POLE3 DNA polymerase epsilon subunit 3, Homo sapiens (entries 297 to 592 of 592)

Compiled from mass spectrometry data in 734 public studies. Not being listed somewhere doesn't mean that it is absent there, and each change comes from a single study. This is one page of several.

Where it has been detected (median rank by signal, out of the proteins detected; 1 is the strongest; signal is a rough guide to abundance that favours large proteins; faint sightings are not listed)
skin fibroblasts: #2800 of 5100 (4 studies, 1900 to 4000)
LS174T cells: #2300 of 3500 (1 study)
UT-7 cells: #3000 of 5900 (1 study)
2-cell embryo: #3100 of 6100 (1 study)
CD4+CCR6+ T cells: #2800 of 5000 (1 study)
SK-N-SH cells: #2300 of 3300 (1 study)
keratinocytes: #2600 of 4300 (3 studies, 2200 to 3000)
BeWo b30 cells: #2300 of 3400 (1 study)
Calu-3 cells (Homo sapiens with Severe acute respiratory syndrome coronavirus 2): #3500 of 7500 (2 studies, 2800 to 4200)
RH36 cells: #2600 of 4300 (1 study)
HFF-1 cells: #3300 of 6500 (2 studies, 2700 to 3900)
MKL-1 cells (Homo sapiens with Merkel cell polyomavirus): #2600 of 3900 (1 study)
iPSC-derived cardiomyocytes: #3800 of 8600 (2 studies, 3400 to 4200)
cancer-associated fibroblasts: #3400 of 6700 (2 studies, 3200 to 3600)
cervical squamous cell carcinoma cells: #3300 of 6300 (1 study)
brain microvascular endothelial cells: #3000 of 5300 (3 studies, 2700 to 3300)
THP-1 macrophages: #3000 of 5200 (4 studies, 1800 to 4400)
peripheral blood mononuclear cells: #3300 of 6300 (3 studies, 2900 to 3500)
GP2d cells: #3300 of 6200 (1 study)
HPNE cells: #2900 of 4900 (1 study)
A673 cells: #3200 of 5900 (2 studies, 2900 to 3500)
Panc 10.05 cells: #3100 of 5500 (1 study)
skin-derived mast cells: #2700 of 4100 (1 study)
AsPC-1 cells: #3100 of 5300 (2 studies, 2100 to 4100)
MDA-MB-415 cells: #2700 of 4000 (1 study)
C-28/I2 cells: #2600 of 3800 (1 study)
SiHa cells (Homo sapiens with Human papillomavirus type 16): #2600 of 3900 (1 study)
HepAD38 cells: #2800 of 4400 (1 study)
gastric cancer cell lines: #3700 of 7500 (1 study)
AGS cells: #3100 of 5300 (3 studies, 2400 to 3500)
DKFZ-BT40 cells: #3200 of 5600 (1 study)
Calu-3 cells: #3700 of 7400 (2 studies, 2900 to 4500)
LNCaP AI cells: #3500 of 6700 (1 study)
BT-20 cells: #3300 of 6000 (2 studies, 1700 to 5000)
lentoid bodies: #4000 of 8700 (1 study)
DKFZ-BT66 cells: #3300 of 5700 (1 study)
umbilical vein endothelial cells: #3300 of 5900 (3 studies, 1400 to 4200)
SET-2 cells: #3300 of 5900 (1 study)
cerebral organoids: #3500 of 6500 (2 studies, 3300 to 3600)
mesenchymal stem cells: #3700 of 7500 (1 study)
skull: #3100 of 5100 (1 study)
trophectoderm-like cells: #4100 of 8600 (1 study)
SKM-1 cells: #3400 of 6000 (1 study)
HSMM-C3 cells: #2800 of 4100 (1 study)
Huh7 cells (Homo sapiens with SARS coronavirus): #3600 of 6500 (1 study)
tumor pericytes: #3300 of 5600 (1 study)
A-498 cells: #3300 of 5300 (2 studies, 2200 to 4300)
A549 cells (Homo sapiens with Simian adenovirus Y25 with Severe acute respiratory syndrome coronavirus 2): #3600 of 6400 (1 study)
ME-1 cells: #3400 of 5800 (1 study)
foreskin fibroblasts: #4300 of 9000 (1 study)
RC-K8 cells: #4000 of 7800 (1 study)
intestinal epithelial cell monolayers: #3400 of 5500 (1 study)
naive T cells: #3300 of 5400 (1 study)
HBEC3-KT cells: #3100 of 4600 (1 study)
HPAC cells: #3600 of 6100 (1 study)
breast: #3500 of 5900 (1 study)
UM-UC-3 cells: #3300 of 5200 (1 study)
KCNR cells: #4300 of 8700 (1 study)
ARPE-19 cells: #3700 of 6600 (2 studies, 2500 to 5000)
Huh7 cells (Homo sapiens with Severe acute respiratory syndrome coronavirus 2): #4000 of 7600 (1 study)
MEL202 R625G-DEG cells: #4100 of 7900 (1 study)
BT-549 cells: #3600 of 6100 (2 studies, 2400 to 4800)
enteroids: #3700 of 6300 (1 study)
ovarian clear cell carcinoma cells: #3600 of 6100 (1 study)
endothelial colony forming cells: #4200 of 8300 (1 study)
cholangiocytes: #4100 of 7500 (1 study)
mammary xenograft tumor (Homo sapiens with Mus musculus): #4200 of 8100 (1 study)
PSN1 cells: #4400 of 8900 (1 study)
jejunal enterocytes: #3700 of 6200 (1 study)
synovial membrane: #3900 of 7000 (1 study)
pericytes (Homo sapiens with Human immunodeficiency virus 1 with Severe acute respiratory syndrome coronavirus 2): #3800 of 6500 (1 study)
iPSC-derived astrocytes (Homo sapiens with JC polyomavirus): #4200 of 7600 (1 study)
luminal progenitor cells: #3700 of 5800 (1 study)
liver metastasis: #4000 of 7000 (1 study)
N/TERT-1 keratinocytes: #4000 of 6900 (1 study)
RCC4 cells: #3900 of 6300 (1 study)
pericytes (Homo sapiens with Severe acute respiratory syndrome coronavirus 2): #4000 of 6500 (1 study)
pluripotent stem cells: #3700 of 5600 (1 study)
NCI-H1568 cells: #4200 of 7200 (1 study)
JJN-3 cells: #4600 of 8400 (1 study)
lung: #4700 of 8800 (3 studies, 2800 to 5000)
metastatic pancreatic ductal adenocarcinoma tumor: #4200 of 7000 (1 study)
MRC-5 cells (Homo sapiens with Simian adenovirus Y25 with Severe acute respiratory syndrome coronavirus 2): #3900 of 5900 (1 study)
Ewing sarcoma cells: #4400 of 7300 (1 study)
MDA-MB-231-LM2 cells: #3900 of 5600 (1 study)
breast tumor: #4300 of 6700 (1 study)
TIG-3 cells: #4300 of 6700 (1 study)
urothelial cells: #4600 of 7500 (1 study)
cultured breast cell line: #4500 of 6900 (1 study)
urothelial cells (Homo sapiens with BK polyomavirus): #4700 of 7500 (1 study)
osteosarcoma cells: #4600 of 7100 (1 study)
liver sinusoidal endothelial cells: #4500 of 6800 (1 study)
TT cells: #4900 of 8100 (1 study)
LS1034 cells: #4800 of 7900 (1 study)
NCI-H660 cells: #5300 of 9500 (1 study)
A549-hACE2 cells (Homo sapiens with Severe acute respiratory syndrome coronavirus 2): #4500 of 6700 (1 study)
OV81.2 cells: #4600 of 7200 (1 study)
OV231 cells: #4600 of 7200 (1 study)
HFFF-TERT fibroblasts (Homo sapiens with human cytomegalovirus): #4700 of 7300 (1 study)
K029A cells: #4500 of 6600 (1 study)
pericytes: #4400 of 6500 (1 study)
choroid plexus organoids: #4400 of 6300 (1 study)
embryoid bodies: #4700 of 7200 (1 study)
fibroblasts (Homo sapiens with human cytomegalovirus): #4500 of 6600 (1 study)
A549-hACE2 cells: #4600 of 6700 (1 study)
THP-1 macrophages (Homo sapiens with Vaccinia virus): #4800 of 7200 (1 study)
mesangial cells: #4700 of 6800 (1 study)
fibroblasts (Homo sapiens with Murine respirovirus): #4900 of 7300 (1 study)
prostate cancer organoids: #4900 of 7100 (1 study)
medulloblastoma: #4900 of 7200 (1 study)
IMR-90 cells: #5000 of 7500 (1 study)
NCI-H929 cells: #5400 of 8500 (1 study)
skin organoid epidermis: #4900 of 7100 (1 study)
renal proximal tubular epithelial cells (Homo sapiens with BK polyomavirus): #5200 of 7500 (1 study)
LS180 cells: #6500 of 11000 (1 study)
iPSC-derived neural cells: #5800 of 8300 (1 study)
aortic endothelial cells: #6000 of 8600 (1 study)

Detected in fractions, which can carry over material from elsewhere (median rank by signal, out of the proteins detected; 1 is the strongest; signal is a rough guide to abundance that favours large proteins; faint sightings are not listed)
P493-6 cells, membranes: #290 of 2700 (1 study)
HL-60 cells, nucleus: #280 of 1900 (1 study)
HEK293 cells, nucleoplasm: #500 of 4000 (1 study)
HEK293F cells, nucleus: #620 of 5100 (1 study)
BEAS-2B cells, nucleus: #520 of 3600 (1 study)
SU-DHL-5 cells, chromatin: #670 of 3400 (1 study)
HEK293F cells, cytoplasm: #930 of 5700 (1 study)
BLaER1 cells, chromatin: #850 of 4800 (1 study)
BEAS-2B cells, cytoplasm: #780 of 3800 (1 study)
HEK293 cells, Sarkosyl-soluble fraction: #740 of 3300 (1 study)
HD-MB03 cells, nucleus: #590 of 2200 (1 study)
HEK293 cells, chromatin: #1100 of 4500 (1 study)
MDA-MB-231 cells, cytosol: #1300 of 4200 (1 study)

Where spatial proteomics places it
cytosol (UniProt gives nucleus): A549 cells
nucleus: NCI-H1568 cells

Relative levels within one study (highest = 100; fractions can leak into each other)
MCF7 cells 100, HCC1937 cells 74, LCC2 cells 69, HCC1569 cells 66, down to HCC1187 cells 48
MCF7 cells 100, HCC1143 cells 84, SUM149PT cells 72, CAL-51 cells 71, down to HCC1419 cells 58
RKO cells 100, HT-29 cells 80, induced pluripotent stem cells 28
Mono-Mac-6 cells 100, KG-1a cells 86, PLB-985 cells 83, HL-60 cells 79, down to ME-1 cells 29
KYSE-270 cells 100, COR-L24 cells 83, SU.86.86 cells 55, TT cells 19
induced pluripotent stem cells 100, HUVEC 46, iPSC-derived endothelial cells 28
vertebra 100, skull 78, pelvis 36
PH5CH hepatocytes 100, SNU-387 cells 65, HLE cells 51, SNU-182 cells 43, down to PLC/PRF/5 cells 9
SW1990 cells 100, MIA PaCa-2 cells 100, PANC-1 cells 99, Panc 10.05 cells 94, down to AsPC-1 cells 58
PH5CH-LTm cells 100, PH5CM-LTb1 cells 89, PH5CH cells 80, SNU-387 cells 51, down to PLC/PRF/5 cells 7
fractions of neural stem cells: nucleus 100, cytosol 47, whole 47

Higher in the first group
human A549 cells | NS1 G184R vs NS1 G184 virus (dsRNA-binding mutant, F103/M106 background) | 1.6× (n=6)
primary B cells isolated from human peripheral blood and cultured | EBV infection (4 days) vs uninfected | 1.4× (n=3)
colon tissue from colorectal cancer patients | colorectal cancer tumor vs adjacent normal tissue | 1.9× (n=45)
crude chromatin fraction of human HEK293 cells | heat shock vs control | 2.1× (n=3)
crude chromatin fraction of human HEK293 cells | heat shock followed by recovery vs control | 1.6× (n=3)
human HFF-1 foreskin fibroblasts | HCMV infection (72 h) vs mock, in wild-type cells | 1.9× (n=4)
human induced pluripotent stem cells 201B7 vs human dermal fibroblasts HDF1388 in culture | iPSC 201B7 vs parental dermal fibroblasts | 12× (n=3)
human K029A melanoma cells | pitavastatin plus GGPP vs pitavastatin alone, in BRAF-inhibitor resistant cells | 1.4× (n=3)
human KGN granulosa tumor cells | PUM2 siRNA vs non-targeting siRNA | 1.9× (n=3)
liver tissue from patients with hepatocellular carcinoma | hepatocellular carcinoma tumor vs adjacent non-tumor tissue | 2.3× (n=124)
early-stage non-small cell lung cancer tumours | squamous cell carcinoma vs adenocarcinoma | 1.3× (n=32)
early-stage non-small cell lung cancer tumours | large cell neuroendocrine carcinoma vs adenocarcinoma | 1.5× (n=10)
human MCF-7 breast cancer cells FACS-sorted from 3D spheroids | co-culture with neural progenitor cells vs spheroids alone | 1.5× (n=4)
human MD55A3 melanoma cells | IFNγ (250 U/ml, 48 h) vs untreated | 2.4× (n=2)
human MDA-MB-231 breast cancer cells | actinomycin D (18 h) vs untreated | 1.5× (n=5)
human PaTu-8902 pancreatic cancer cells | 5 uM brequinar (7 days) vs DMSO | 1.8× (n=3)
laser-microdissected cells from formalin-fixed prostate tissue of a patient with signet ring cell carcinoma | signet ring carcinoma cells vs non-cancerous epithelial cells | 1.9× (n=3)
human induced pluripotent stem cell-derived retinal pigment epithelium monolayers | 12 h after enzymatic dissociation vs undissociated monolayer | 1.7× (n=3)
human induced pluripotent stem cell-derived retinal pigment epithelium monolayers | 48 h after enzymatic dissociation vs undissociated monolayer | 1.9× (n=3)
in vitro differentiated human SGBS adipocytes | 10 µM TBBPS vs DMSO (8 days) | 2.6× (n=4)
human TIG-3 diploid fibroblast lines | hTERT and SV40 large/small T immortalization vs parental cells | 2.3× (n=4)

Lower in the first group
human 1BR3-hTERT immortalized fibroblasts | 6 Gy irradiation (48 h) vs untreated, in PBRM1 knockout cells | 2.4× (n=2)
human 22Rv1 prostate cancer cells vs human RWPE-1 benign prostate epithelial cells | 22Rv1 prostate cancer cells vs benign RWPE-1 cells, both in MEM | 1.6× (n=3)
human A549 lung adenocarcinoma cells | bleomycin (60 ug/mL, 72 h) vs DMSO control | 2.1× (n=5)
human A549 lung carcinoma cells | cisplatin vs dimethylformamide vehicle | 1.7× (n=5)
human A549 lung carcinoma cells | 4 Gy ionizing radiation vs unirradiated, both PRDX6 knockdown | 1.7× (n=3)
human A673 Ewing sarcoma cells with doxycycline-inducible EWSR1-FLI1 shRNA | doxycycline-induced EWSR1-FLI1 knockdown vs untreated | 1.8× (n=3)
human BT474 breast cancer cells | 20 µM E2 vs untreated | 1.5× (n=4)
human CD4+ T cells infected in vitro with wild-type HIV-1 | tazemetostat vs DMSO, wild-type HIV-1 infection | 1.7× (n=6)
differentiated epithelial cells of human colon organoids grown in vitro vs stem cells of human colon organoids grown in vitro | differentiated cells vs stem cells | 1.8× (n=3)
10-week cortical organoids differentiated from human induced pluripotent stem cells vs human induced pluripotent stem cells (UCLiOO017-A-1 line) | cortical organoids (IDMA medium) vs undifferentiated iPSCs | quantified only in iPSC (n=3)
secreted proteins in conditioned medium of cultured human cells | STM METTL3 inhibitor vs DMSO | 1.7× (n=4)
cultured human cells | STM METTL3 inhibitor vs DMSO | 1.4× (n=4)
human DLD-1 colorectal cancer cells | WEHI-092 (10 µM, 6 h) vs DMSO | 1.9× (n=5)
human DLD-1 colorectal adenocarcinoma cells | WEHI-092 (6 h) vs DMSO | 1.9× (n=5)
embryoid bodies differentiated from human HS980 embryonic stem cells vs human HS980 embryonic stem cells | embryoid body differentiation vs undifferentiated stem cells | 1.5× (n=3)
human HCC827 lung adenocarcinoma cells | gefitinib-resistant HCC827/GR vs parental HCC827 | 2.1× (n=3)
human HCCLM3 hepatocellular carcinoma cells | TGFB1 (10 ng/mL, 48 h) vs untreated | 1.8× (n=3)
human HEK293 cells | MRPS27 knockout vs wild type | 1.5× (n=4)
human HEK293T cells | chronic heat stress 39 °C for 4 days vs 37 °C, Hsp90α knockout | 1.5× (n=3)
human hematopoietic stem cells cultured ex vivo | day 11 vs day 7 of culture | 2.4× (n=4)
human HL-60 clone 15 cells | sodium butyrate plus IL-5 (5 days) vs undifferentiated | 1.5× (n=4)
human Hs578T breast cancer cells | CD44 siRNA knockdown vs control | 1.6× (n=3)
human HT-1080 fibrosarcoma cells | miR-940 overexpression vs control pre-miR transfection | quantified only in control miR (n=4)
human HT-1080 fibrosarcoma cells | RSL3 vs vehicle (DMSO) | 1.5× (n=3)
human HT-1080 cells | PSTK knockout vs wild type | 1.7× (n=5)
human HT29 colorectal cancer cells | PHD2 and GSTP1 double knockout vs control | 1.6× (n=3)
human HT-29 colorectal adenocarcinoma cells | 50 µM mitragynine (24 h) vs DMSO vehicle | 1.5× (n=5)
human imBMEP-A immortalized bone marrow erythroid progenitor cells | day 7 vs day 0 of differentiation | 7.4× (n=8)
NP-40-soluble fraction of human IMR90 lung fibroblasts | replicative senescent vs proliferative | 1.9× (n=4)
NP-40-soluble fraction of human IMR90 lung fibroblasts | replicative senescent vs proliferative, both ATP-supplemented | 2.4× (n=4)
total lysate of human IMR90 lung fibroblasts | replicative senescent vs proliferative | 1.6× (n=4)
proliferative early-passage human IMR90 lung fibroblasts | serum starvation (0.01% FBS, 1 day) vs complete medium | 3.9× (n=3)
human IMR90 lung fibroblasts | replicative senescence vs proliferative cells | 1.7× (n=4)
human hiPSC-derived Ngn2-induced neurons vs human hiPSCs | Ngn2-induced neurons (18 days) vs hiPSCs | 7.7× (n=2)
H9 human embryonic stem cells differentiating into induced neurons by NGN2 induction | day 2 vs day 0 of neuronal differentiation | 1.3× (n=2)
H9 human embryonic stem cells differentiating into induced neurons by NGN2 induction | day 4 vs day 0 of neuronal differentiation | 1.6× (n=2)
H9 human embryonic stem cells differentiating into induced neurons by NGN2 induction | day 6 vs day 0 of neuronal differentiation | 1.5× (n=2)
H9 human embryonic stem cells differentiating into induced neurons by NGN2 induction | day 8 vs day 0 of neuronal differentiation | 1.5× (n=2); this study has 2 more such comparisons
human iPSC-derived cells carrying doxycycline-inducible NGN2, cultured feeder-free | day 7 of neuronal induction vs undifferentiated iPSCs | 7.4× (n=3)
human iPSC-derived cells carrying doxycycline-inducible NGN2, cultured feeder-free | day 14 of neuronal induction vs undifferentiated iPSCs | 3.7× (n=3)
human iPSC-derived endothelial cells vs human induced pluripotent stem cells | iPSC-derived endothelial cells (day 21) vs undifferentiated iPSCs | 3.3× (n=3)
human induced pluripotent stem cells differentiated into keratinocytes in culture | day 17 of differentiation vs day 0 | 1.5× (n=5)
human KOLF2.1J iPSCs differentiated into neurons in culture | day 7 of neuronal differentiation vs undifferentiated iPSCs | 4.6× (n=5)
human KOLF2.1J iPSCs differentiated into neurons in culture | day 10 of neuronal differentiation vs undifferentiated iPSCs | 5.7× (n=5)
human KOLF2.1J iPSCs differentiated into neurons in culture | day 14 of neuronal differentiation vs undifferentiated iPSCs | 8.7× (n=5)
human KOLF2.1J iPSCs differentiated into neurons in culture | day 21 of neuronal differentiation vs undifferentiated iPSCs | 9.4× (n=5)
human KOLF2.1J iPSCs differentiated into neurons in culture | day 28 of neuronal differentiation vs undifferentiated iPSCs | 9.6× (n=5)
human NGN3-inducible iPSC-derived neurons (NGN3m line) differentiated in culture | day 5 vs day 0 of doxycycline-induced NGN3 differentiation | 2.8× (n=3)
human NGN3-inducible iPSC-derived neurons (NGN3m line) differentiated in culture | day 5 vs day 3 of doxycycline-induced NGN3 differentiation | 2.8× (n=3)
human Ff-I01 iPSCs differentiated into hepatocyte-like cells in 2D culture | day 4 of differentiation vs day 0 iPSCs | 2.3× (n=2)
human Ff-I01 iPSCs differentiated into hepatocyte-like cells in 2D culture | day 7 of differentiation vs day 0 iPSCs | 2× (n=3)
human Ff-I01 iPSCs differentiated into hepatocyte-like cells in 2D culture | day 9 of differentiation vs day 0 iPSCs | 2.3× (n=3)
human Ff-I01 iPSCs differentiated into hepatocyte-like cells in 2D culture | day 11 of differentiation vs day 0 iPSCs | 4× (n=3); this study has 3 more such comparisons
human K029A melanoma cells | pitavastatin (24 h) vs DMSO, in BRAF-inhibitor resistant cells | 1.4× (n=3)
immortalized human KM155C25 skeletal muscle satellite cells | differentiation day 1 (24 h) vs proliferating myoblasts (day -1) | 1.4× (n=3)
immortalized human KM155C25 skeletal muscle satellite cells | differentiation day 2 (48 h) vs proliferating myoblasts (day -1) | 1.4× (n=3)
immortalized human KM155C25 skeletal muscle satellite cells | differentiation day 3 (72 h) vs proliferating myoblasts (day -1) | 1.6× (n=3)
immortalized human KM155C25 skeletal muscle satellite cells | differentiation day 4 (96 h) vs proliferating myoblasts (day -1) | 1.7× (n=3)
human LNCaP prostate cancer cells vs human RWPE-1 benign prostate epithelial cells | LNCaP prostate cancer cells vs benign RWPE-1 cells, both in MEM | 1.9× (n=3)
human LNCaP cells grown in charcoal-stripped serum medium | 10 nM R1881 vs ethanol vehicle | 3× (n=3)
human LNCaP cells | compound T (48 h) vs DMSO | 3× (n=3)
human MCF10A cells | TGF-β1 (10 days) vs untreated | 1.5× (n=2)
human MDA-MB-231 breast cancer cells | palbociclib (7 days) vs DMSO, in serum-containing medium | 2.7× (n=2)
human MDA-MB-231 breast cancer cells | palbociclib (7 days) vs DMSO, serum-free medium for the last 24 h | 2.1× (n=3)
human MOLM-14 acute myeloid leukemia cells | 100 nM crenolanib vs DMSO control | 1.4× (n=3)
CD14+ monocytes purified from human peripheral blood and cultured 4 h in RPMI with 5% FCS | LPS (100 ng/ml, 4 h) vs unstimulated | 4× (n=5)
human NB1 neuroblastoma cells | ALKAL2 with lorlatinib vs ALKAL2 alone, 24 h | 1.4× (n=2)
human OMM2.5 uveal melanoma cells expressing Cas9 with a doxycycline-inducible CDS2 sgRNA | doxycycline-induced CDS2 knockout vs DMSO vehicle | 1.6× (n=3)
human high-grade serous ovarian cancer cells | BCL2 inhibitor (72 h) vs DMSO | 1.9× (n=3)
formalin-fixed paraffin-embedded pancreas tissue from people | pancreatoblastoma vs normal | 1.8× (n=9)
pancreatic cells differentiated in vitro from human embryonic stem cell line HUES8 | day 59 duct-like organoids vs day 13 pancreatic progenitors | 1.4× (n=3)
human PC3 cells | compound T (48 h) vs DMSO | 1.8× (n=3)
human PC-3 prostate cancer cells | β-boswellic acid (50 µM, 48 h) vs untreated | 1.7× (n=3)
human ReNcell neural stem cells differentiated into neurons | day 3 vs day 0 of neuronal induction, 2D culture | 2.9× (n=2)
human ReNcell neural stem cells differentiated into neurons | day 8 vs day 0 of neuronal induction, 2D culture | 3.2× (n=2)
human ReNcell neural stem cells differentiated into neurons | day 18 vs day 0 of neuronal induction, 2D culture | 2.5× (n=2)
human ReNcell neural stem cells differentiated into neurons | day 3 vs day 0 of neuronal induction, 3D culture | 1.9× (n=2); this study has 2 more such comparisons
human SH-SY5Y neuroblastoma cells | retinoic acid (7 days) vs vehicle | quantified only in vehicle 7 d (n=3)
human SH-SY5Y neuroblastoma cells | differentiated vs undifferentiated, wild type | 1.5× (n=3)
human SH-SY5Y neuroblastoma cells | retinoic acid in 3% FBS for 6 days vs undifferentiated | 2.1× (n=3)
human SH-SY5Y neuroblastoma cells | retinoic acid then retinoic acid plus TPA in 3% FBS for 6 days vs undifferentiated | 4.8× (n=3)
human SH-SY5Y neuroblastoma cells | differentiation for 10 days vs undifferentiated, wild type | 2.4× (n=3)
human SW1222 colorectal cancer cells | hypoxia vs normoxia, both at pH 7.4 | 2.3× (n=3)
human SW1222 colorectal cancer cells | hypoxia vs normoxia, both at pH 6.4 | 2.3× (n=3)
human SW620 colorectal adenocarcinoma cells | Pladienolide B (1.5 nM, 48 h) vs untreated | 1.3× (n=3)
intact dorsal forebrain-enriched telencephalic organoids grown from human H9 embryonic stem cells | day 60 vs day 40 | 1.4× (n=3)
intact dorsal forebrain-enriched telencephalic organoids grown from human H9 embryonic stem cells | day 90 vs day 60 | 1.4× (n=3)
intact dorsal forebrain-enriched telencephalic organoids grown from human H9 embryonic stem cells | day 120 vs day 90 | 1.3× (n=3)
culture supernatant of human THP-1 cells | TNF plus cycloheximide (4 h) vs before treatment | 2.1× (n=4)
PMA-differentiated human THP-1 macrophages | MVA infection (12 h) vs mock-infected (12 h) | 1.3× (n=2)
PMA-differentiated human THP-1 macrophages | MVA infection with cytosine arabinoside (12 h) vs mock-infected (12 h) | 1.4× (n=2)
human U251 glioblastoma cells carrying doxycycline-inducible shRNA | DYRK1A shRNA vs scramble control, both with doxycycline for 72 h | 1.8× (n=3)
human U2OS osteosarcoma cells | Nutlin-3a (24 h) vs DMSO, in parental cells | 1.6× (n=10)
human U2OS osteosarcoma cells | Nutlin-3a (24 h) vs DMSO, in RFX7 knock-out cells | 1.6× (n=10)
human U937 promonocytic cells | DON vs untreated | 1.3× (n=3)
human U937 promonocytic cells | DON plus prostratin vs untreated | 1.3× (n=3)
human WaGa Merkel cell carcinoma cells | TA shRNA knockdown vs no knockdown, both with doxycycline for 9 days | 2.5× (n=3)
human WaGa Merkel cell carcinoma cells | TA shRNA knockdown vs wild type (10 days) | 1.6× (n=3)
human WI-38 fibroblast cells | aging vs control | 4.9×

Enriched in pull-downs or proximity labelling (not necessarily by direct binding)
biotinylated DNA pull-downs from nuclear extracts of human glioblastoma stem cells | IQGAP3 promoter region 1 DNA pull-down vs control pull-down | 5.1× (n=2)
biotinylated DNA pull-downs from nuclear extracts of human glioblastoma stem cells | IQGAP3 promoter region 2 DNA pull-down vs control pull-down | 6.1× (n=2)
anti-ALFA pull-downs from human HEK293T CNX knockout cells | ALFA-calnexin pull-down vs empty vector pull-down | quantified only in ALFA-CNX (n=3)
Af1521 macrodomain pull-downs from human HEK293T cells expressing YFP-PARP14 vs empty control-bead pull-downs from human HEK293T cells expressing YFP-PARP14 | Af1521 beads vs empty beads, with macrodomain 1 mutant PARP14 expressed | 2.3× (n=5, technical repeats)
native mononucleosome chromatin immunoprecipitates from human HEK293T cells | VPS72 antibody IP vs GFP antibody IP | quantified only in VPS72 IP (n=2)
anti-FLAG pull-downs from human MDA-MB-231 cells | Flag-UBL3 pull-down vs Flag empty vector | 12× (n=3)
streptavidin pull-downs of APEX-biotinylated proteins from tetracycline-induced human U2OS cells under sodium arsenate stress | G3BP1-APEX vs NES-APEX pull-down, both with DMSO and arsenate stress | 2.7× (n=3)
surface-biotinylated proteins from human U-87 MG glioblastoma cells | biotin-labelled surface pull-down vs no-biotin control | quantified only in U87 biotin (n=3)

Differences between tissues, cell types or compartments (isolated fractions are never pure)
Homo sapiens CD4+ T cells | nucleus vs cytosol, resting cells | 1.7× lower (n=3)
Homo sapiens CD4+ T cells | membrane/organelle fraction vs cytosol, resting cells | 2× lower (n=3)
Homo sapiens cultured cells | nucleus vs cytoplasm in mock-infected cells | 3.2× higher (n=4)
Homo sapiens | foreskin fibroblasts vs H9 embryonic stem cells | 1.4× lower (n=3)
Homo sapiens | immortalized HCMEC/D3 cells vs primary HBMVEC | 2× higher (n=3)
Homo sapiens HEK293F cells | nuclear fraction vs cytoplasmic fraction | 1.9× higher (n=4)
Homo sapiens | HepG2 cells vs PH5CH hepatocytes | 4.7× lower (n=3)
Homo sapiens | HLE cells vs PH5CH hepatocytes | 2× lower (n=3)
Homo sapiens | HT-29 cells vs iPSCs | 2.8× higher (n=3)
Homo sapiens | Huh-7 Lunet hepatoma cells vs HEK293 cells | 1.6× lower (n=4)
Homo sapiens | HUVECs vs iPSCs | 2× lower (n=3)
Homo sapiens | hiPS cells vs HEK293 cells, both carrying inducible KRAB-dCas9 | 3× lower (n=3)
human neural stem cells | nucleus vs whole cell input | 2.2× higher (n=4)
human neural stem cells | nucleus vs cytosol | 2.1× higher (n=4)
Homo sapiens | hSYN1::dTomato+ neurons vs SOX2::EGFP+ progenitors at day 40 | 2× lower (n=3)
Homo sapiens | hSYN1::dTomato+ neurons vs SOX2::EGFP+ progenitors at day 60 | 1.5× lower (n=3)
Homo sapiens | hSYN1::dTomato+ neurons vs SOX2::EGFP+ progenitors at day 90 | 1.4× lower (n=3)
Homo sapiens | hSYN1::dTomato+ neurons vs SOX2::EGFP+ progenitors at day 120 | 1.8× lower (n=3)
Homo sapiens | RKO cells vs iPSCs | 3.4× higher (n=3)
Homo sapiens | skull vs pelvis | 1.9× higher (n=15)

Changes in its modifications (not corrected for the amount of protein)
S116 phosphorylation (Q9NRF9): human PANC-1 pancreatic carcinoma cells | vvDD-IL2 vaccinia virus infection vs mock | 1.4× higher (n=4)
S122 phosphorylation (Q9NRF9): human 5637 bladder cancer cells | hypoxia and glucose deprivation vs normoxia and glucose-replete | 3.2× lower (n=3)
S122 phosphorylation (Q9NRF9): human pancreatic ductal adenocarcinoma cells | copanlisib (24 h) vs vehicle control (24 h) | 3.8× lower (n=3)
S122 phosphorylation (Q9NRF9): human pancreatic ductal adenocarcinoma cells | copanlisib plus subasumstat (24 h) vs vehicle control (24 h) | 4.6× lower (n=3)
S122 phosphorylation (Q9NRF9): orthotopic xenograft tumours of human HPAF-II pancreatic cancer cells in NSG mice | ETC-159 (56 h) vs vehicle | 3.8× lower (n=5)